# 3-Hydroxy-4-methoxybenzoic acid

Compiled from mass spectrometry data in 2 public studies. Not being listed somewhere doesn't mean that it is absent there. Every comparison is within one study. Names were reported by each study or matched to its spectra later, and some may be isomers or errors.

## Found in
- intestinal lumen (Homo sapiens) — 1 study
- stool (Homo sapiens) — 1 study
- feces (Homo sapiens) — 1 study